## Arabidopsis thaliana Non-specific lipid-transfer protein 10 (LTP10) [Q9LZV9]

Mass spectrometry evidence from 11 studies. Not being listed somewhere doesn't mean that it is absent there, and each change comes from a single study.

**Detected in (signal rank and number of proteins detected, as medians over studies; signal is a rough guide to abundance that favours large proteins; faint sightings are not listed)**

• root — no. 1600 of 6600 (3 studies, 370 to 1600)
• shoot — no. 1900 of 5300 (2 studies, 1500 to 2400)
• seed — no. 2500 of 7800 (1 study)
• whole plant — no. 2100 of 4600 (1 study)
• seedling — no. 2500 of 4400 (4 studies, 2100 to 2600)

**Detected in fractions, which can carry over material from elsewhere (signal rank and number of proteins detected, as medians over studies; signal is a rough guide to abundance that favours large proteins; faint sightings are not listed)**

• seed, monosomes — no. 1600 of 6300 (1 study)
• seed, polysomes — no. 1700 of 6400 (1 study)

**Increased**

• nitrogen starvation vs control with nitrogen, in Arabidopsis thaliana Col-0 plants: 2.7x (n=4)

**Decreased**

• Cvi-0 vs Col-0, imbibed seeds, polysomal fraction, in seeds of Arabidopsis thaliana accession Cvi-0 vs seeds of Arabidopsis thaliana accession Col-0: 3.8x (n=3)
• snap33-1 mutant vs wild type, in 12-day-old Arabidopsis thaliana seedlings: 1.6x (n=3)
• ctu2 mutant vs wild type, in shoots of 15-day-old Arabidopsis thaliana seedlings: 2x (n=6)
• carbon starvation vs control with carbon, in Arabidopsis thaliana Col-0 plants: 1.7x (n=4)
• carbon starvation vs control with carbon, in atg5 knockout, in Arabidopsis thaliana plants: 3x (n=4)
• carbon starvation vs control with carbon, in atg7 knockout, in Arabidopsis thaliana plants: 4.8x (n=4)